**P3H4, Endoplasmic reticulum protein SC65, Homo sapiens (entries 1 to 189 of 378)**

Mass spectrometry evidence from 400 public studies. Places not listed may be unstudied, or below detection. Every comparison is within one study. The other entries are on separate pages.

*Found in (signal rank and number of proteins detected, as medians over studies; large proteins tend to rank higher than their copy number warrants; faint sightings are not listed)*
- IMR-90 cells: rank 760 of 7500 (1 study)
- iPSC-derived endothelial cells: rank 890 of 6700 (1 study)
- lentoid bodies: rank 1100 of 8700 (1 study)
- NCH82 cells: rank 720 of 2600 (1 study)
- OE33 cells: rank 1100 of 5500 (1 study)
- iPSC-derived skeletal muscle cells: rank 500 of 1200 (1 study)
- BJ fibroblasts: rank 780 of 2500 (1 study)
- aortic smooth muscle cells: rank 1100 of 5300 (1 study)
- iPSC-derived cardioids: rank 1100 of 4600 (1 study)
- astrocytes (Homo sapiens with Human immunodeficiency virus 1 with Severe acute respiratory syndrome coronavirus 2): rank 1200 of 5600 (1 study)
- HFFF2 cells: rank 1300 of 6700 (1 study)
- cultured adipocytes: rank 1300 of 6000 (1 study)
- glioblastoma cells: rank 1400 of 6700 (2 studies, 1300 to 1600)
- blood outgrowth endothelial cells: rank 1600 of 8300 (1 study)
- Tig120 fibroblasts: rank 1000 of 3500 (1 study)
- astrocytes (Homo sapiens with Severe acute respiratory syndrome coronavirus 2): rank 1400 of 5600 (1 study)
- hTERT-BJ-5ta fibroblasts: rank 870 of 2300 (1 study)
- liver endothelial cells: rank 1700 of 8400 (1 study)
- mesangial cells: rank 1500 of 6800 (1 study)
- osteoblasts: rank 1500 of 7100 (1 study)
- coronary artery endothelial cells: rank 1300 of 4700 (3 studies, 1300 to 1900)
- bone marrow stromal stem cells: rank 1200 of 3700 (1 study)
- fibroblasts (Homo sapiens with Human betaherpesvirus 5): rank 1600 of 6900 (1 study)
- umbilical vein endothelial cells: rank 1500 of 5900 (3 studies, 630 to 2400)
- dermal fibroblasts: rank 1500 of 5700 (9 studies, middle half 1400 to 2300)
- amnion: rank 950 of 2100 (1 study)
- hepatic stellate cells: rank 1700 of 6400 (1 study)
- cardiac organoids: rank 1700 of 6600 (1 study)
- iPSC-derived podocytes: rank 1200 of 3400 (1 study)
- fibroblasts (Homo sapiens with Murine respirovirus): rank 1800 of 7300 (1 study)
- endometrial stromal cells: rank 770 of 1300 (1 study)
- lung endothelial cells: rank 2000 of 8500 (1 study)
- SaOS-2 cells: rank 1800 of 7000 (1 study)
- cytotrophoblast progenitor cells: rank 1200 of 2900 (1 study)
- fibroblasts: rank 1700 of 5700 (6 studies, 1100 to 1800)
- HFF-1 cells (Homo sapiens with Human betaherpesvirus 5): rank 1600 of 5100 (1 study)
- BJ-5ta cells: rank 1800 of 6400 (1 study)
- choroid plexus organoids: rank 1800 of 6300 (1 study)
- mesenchymal stem cells: rank 1600 of 4800 (4 studies, 610 to 2500)
- placenta barrier model: rank 1900 of 7000 (1 study)
- Hs 578T cells: rank 1700 of 5600 (2 studies, 1500 to 1900)
- bone marrow mesenchymal stromal cells: rank 1600 of 4800 (2 studies, 1500 to 1700)
- stem cell-derived cardiomyocyte aggregates: rank 1400 of 4000 (1 study)
- bone marrow mesenchymal stem cells: rank 1700 of 5500 (2 studies, 1200 to 2200)
- LPS141 cells: rank 1900 of 6600 (1 study)
- coronary artery smooth muscle cells: rank 1400 of 3600 (2 studies)
- cholangiocytes: rank 2100 of 7500 (1 study)
- aortic endothelial cells: rank 2300 of 8600 (1 study)
- OE19 cells: rank 1400 of 3200 (1 study)
- cancer-associated fibroblasts: rank 2000 of 6700 (2 studies, 960 to 3100)
- HFFF2 cells (Homo sapiens with Human betaherpesvirus 5): rank 2000 of 6800 (1 study)
- brain endothelial cells: rank 2300 of 8500 (1 study)
- kidney endothelial cells: rank 2300 of 8500 (1 study)
- astrocytes: rank 1700 of 4800 (2 studies, 1200 to 2200)
- 1BR3-hTERT cells: rank 2100 of 7400 (1 study)
- HPNE cells: rank 1800 of 4900 (1 study)
- cardiac fibroblasts: rank 1400 of 3200 (2 studies, 1300 to 1600)
- skin fibroblasts: rank 1700 of 4400 (7 studies, 920 to 5100)
- cardiac endothelial cells: rank 2300 of 8400 (1 study)
- articular chondrocytes: rank 2100 of 7200 (1 study)
- dental pulp stem cells: rank 1700 of 4400 (1 study)
- adipose-derived stem cells: rank 1400 of 3100 (1 study)
- HFFF-TERT fibroblasts: rank 2200 of 6900 (2 studies, 2000 to 2300)
- pancreatic cancer cells: rank 2000 of 5900 (2 studies, 1500 to 2500)
- renal proximal tubular epithelial cells (Homo sapiens with BK polyomavirus): rank 2300 of 7500 (1 study)
- proximal tubular epithelial cells: rank 2100 of 6400 (1 study)
- neuroepithelial stem cells: rank 1500 of 3200 (1 study)
- kidney tubular epithelial cells: rank 2600 of 9200 (1 study)
- HFFF-TERT fibroblasts (Homo sapiens with Vaccinia virus): rank 2200 of 6900 (2 studies, 2200 to 2300)
- bone marrow mesenchymal progenitor cells: rank 1600 of 3500 (1 study)
- trophectoderm stem cells: rank 1500 of 3000 (1 study)
- DKFZ-BT66 cells: rank 2000 of 5700 (1 study)
- renal proximal tubular epithelial cells: rank 2300 of 7500 (1 study)
- HFF-1 cells: rank 2000 of 5400 (3 studies, 1600 to 2400)
- GSC456 glioblastoma stem cells: rank 2300 of 7000 (1 study)
- H4 cells: rank 2000 of 5100 (1 study)
- RD cells: rank 2500 of 7700 (2 studies, 2000 to 3000)
- HUVEC: rank 2300 of 6500 (5 studies, 1100 to 2800)
- myotubes: rank 2000 of 4800 (1 study)
- brain microvascular endothelial cells: rank 2000 of 4900 (5 studies, 1500 to 2600)
- KYSE-270 cells: rank 2600 of 8300 (1 study)
- HMC3 cells: rank 2600 of 8100 (2 studies, 2500 to 2600)
- cardiac microtissue: rank 1700 of 3300 (1 study)
- tumor pericytes: rank 2200 of 5600 (1 study)
- iPSC-derived astrocytes: rank 2400 of 6800 (4 studies, 1000 to 2600)
- olfactory neuroepithelial cells: rank 1600 of 2900 (1 study)
- synovial fibroblasts: rank 2300 of 6000 (1 study)
- SCC13 cells: rank 2000 of 4400 (1 study)
- PEO1 cells: rank 2400 of 6300 (1 study)
- 1411H cells: rank 1400 of 2100 (1 study)
- HFFF-TERT fibroblasts (Homo sapiens with Human betaherpesvirus 5): rank 2600 of 7000 (2 studies, 1900 to 3200)
- HT-1080 cells: rank 2500 of 6600 (4 studies, 2100 to 3200)
- SF188 cells: rank 1600 of 2800 (1 study)
- BT40 cells: rank 2100 of 4600 (1 study)
- cartilage chondrocytes: rank 1700 of 3100 (1 study)
- BT-549 cells: rank 2700 of 7200 (2 studies, 2300 to 3000)
- foreskin fibroblasts: rank 1700 of 3000 (3 studies, 1500 to 2300)
- SW1710 cells: rank 1600 of 2500 (1 study)
- RH36 cells: rank 2100 of 4300 (1 study)
- midbrain organoids: rank 2500 of 6300 (1 study)
- ARPE-19 cells: rank 2600 of 6600 (2 studies, 1900 to 3200)
- HSMM-C3 cells: rank 2000 of 4100 (1 study)
- granulosa cells: rank 2000 of 4000 (4 studies, 1600 to 2200)
- OV231 cells: rank 2800 of 7200 (1 study)
- MRC-5 cells: rank 2500 of 5900 (1 study)
- 1321N1 cells: rank 3400 of 11000 (1 study)
- endothelial colony forming cells: rank 3000 of 8300 (1 study)
- U2OS cells: rank 2700 of 6600 (11 studies, middle half 2400 to 3500)
- EA.hy926 cells: rank 3000 of 7900 (2 studies, 2100 to 3800)
- MEL202 R625G-DEG cells: rank 3000 of 7900 (1 study)
- diffuse intrinsic pontine glioma cells: rank 1900 of 3300 (1 study)
- HFF-1 cells (Homo sapiens with Monkeypox virus): rank 1900 of 3000 (1 study)
- HFFF-TERT fibroblasts (Homo sapiens with human cytomegalovirus): rank 2600 of 5800 (1 study)
- pleura: rank 2500 of 5500 (1 study)
- soleus muscle: rank 2600 of 5800 (1 study)
- lung tumor: rank 2600 of 5900 (2 studies, 2100 to 3100)
- valve interstitial cells: rank 3000 of 7600 (1 study)
- liver sinusoidal endothelial cells: rank 2800 of 6800 (1 study)
- H1792 cells: rank 1800 of 2900 (1 study)
- SK-N-SH cells: rank 2000 of 3300 (1 study)
- MO3.13 cells: rank 1900 of 3100 (1 study)
- jejunal mucosa: rank 2800 of 6400 (1 study)
- BE(2)-C cells: rank 3000 of 7400 (1 study)
- meibomian gland carcinoma cells: rank 2200 of 3800 (1 study)
- TIG-3 cells: rank 2900 of 6700 (1 study)
- hTERT RPE-1 cells: rank 3000 of 7100 (3 studies, 800 to 3100)
- pancreatic tumor: rank 3200 of 8200 (2 studies, 2500 to 4000)
- giant cell tumor of bone cells: rank 3000 of 7000 (1 study)
- SK-N-SH cells (Homo sapiens with Japanese encephalitis virus): rank 2000 of 3200 (1 study)
- iPSC-derived astrocytes (Homo sapiens with JC polyomavirus): rank 3100 of 7600 (1 study)
- dermal lymphatic endothelial cells: rank 2500 of 4600 (1 study)
- retinal pigment epithelium: rank 3100 of 7100 (1 study)
- hESC-derived organoids: rank 3100 of 7200 (1 study)
- KURAMOCHI cells: rank 2600 of 5100 (1 study)
- iPSC-derived cardiac cells: rank 3100 of 6800 (1 study)
- osteosarcoma cells: rank 3100 of 7100 (1 study)
- AC16 cells: rank 3000 of 6500 (2 studies, 2400 to 3600)
- SK-N-BE(2)-C cells: rank 2600 of 4700 (1 study)
- SK-N-SH cells (Homo sapiens with West Nile virus): rank 2200 of 3200 (1 study)
- DKFZ-BT40 cells: rank 2900 of 5600 (1 study)
- Mast97 cells: rank 3600 of 8700 (1 study)
- SK-MEL-147 cells: rank 3500 of 8000 (1 study)
- sperm: rank 2700 of 5000 (1 study)
- HepG2 cells: rank 3400 of 7800 (12 studies, middle half 2600 to 4200)
- HFF cells infected with parasites (Toxoplasma gondii with Homo sapiens): rank 2500 of 4000 (1 study)
- SK-N-BE(2) cells: rank 3200 of 6800 (2 studies, 3100 to 3300)
- NB1 cells: rank 3600 of 8300 (2 studies, 3100 to 4100)
- pericytes (Homo sapiens with Human immunodeficiency virus 1 with Severe acute respiratory syndrome coronavirus 2): rank 3100 of 6500 (1 study)
- A2780 cells: rank 3300 of 7300 (3 studies, 3100 to 4300)
- myoblasts: rank 2300 of 3400 (1 study)
- pericytes (Homo sapiens with Severe acute respiratory syndrome coronavirus 2): rank 3200 of 6500 (1 study)
- MelJuSo cells: rank 3200 of 6700 (1 study)
- cerebral organoids: rank 3100 of 6100 (3 studies, 2200 to 4100)
- bile duct: rank 2700 of 4600 (1 study)
- teratoma: rank 2400 of 3400 (1 study)
- CuFi-5 cells: rank 2500 of 3700 (1 study)
- Flp-In 293 cells: rank 3600 of 7700 (1 study)
- MIA PaCa-2 cells: rank 3200 of 6100 (6 studies, 2600 to 3700)
- MRC-5 cells (Homo sapiens with Simian adenovirus Y25 with Severe acute respiratory syndrome coronavirus 2): rank 3100 of 5900 (1 study)
- SH-SY5Y cells: rank 3700 of 8000 (8 studies, middle half 3200 to 4100)
- iPSC-derived dopaminergic neurons: rank 3800 of 8800 (1 study)
- GAMG cells: rank 3400 of 6600 (1 study)
- Flp-In T-REx 293 cells: rank 3800 of 8300 (1 study)
- BLM cells: rank 3700 of 7700 (1 study)
- KGN cells: rank 2700 of 4100 (1 study)
- HAP1 cells: rank 3600 of 7300 (6 studies, 2500 to 5200)
- HEK293T cells: rank 3600 of 7200 (11 studies, middle half 3300 to 4200)
- pancreatic stellate cells: rank 2800 of 4200 (1 study)
- pericytes: rank 3400 of 6500 (1 study)
- fibroblasts (Homo sapiens with human cytomegalovirus): rank 3500 of 6600 (1 study)
- differentiated neural progenitor cells: rank 3300 of 5900 (1 study)
- MAST109 cells: rank 4000 of 8700 (1 study)
- embryoid bodies: rank 3700 of 7200 (1 study)
- lung microvascular endothelial cells: rank 2900 of 4600 (1 study)
- SUM159PT cells: rank 3200 of 5600 (4 studies, 2500 to 3600)
- kidney organoids: rank 2800 of 4200 (1 study)
- RPE1 cells: rank 3100 of 5100 (2 studies, 2700 to 3500)
- DAOY cells: rank 3400 of 5900 (2 studies, 2800 to 3900)
- NCI-H1568 cells: rank 3700 of 7200 (1 study)
- stem cell-derived islets: rank 3000 of 4700 (1 study)
- TT cells: rank 4000 of 8100 (1 study)
- endothelial cells: rank 2900 of 4300 (1 study)
- neural stem cells: rank 4100 of 8400 (2 studies, 3400 to 4800)
- SK-OV-3 cells: rank 3100 of 4800 (1 study)
- A549 cells: rank 4000 of 7900 (9 studies, middle half 2800 to 4400)
- A375 cells: rank 3600 of 6200 (5 studies, 2600 to 5600)
- OVCAR-8 cells: rank 3600 of 6300 (2 studies, 3500 to 3800)
- ovarian tumor: rank 4100 of 8100 (2 studies, 4000 to 4200)
- breast tumor: rank 3700 of 6700 (1 study)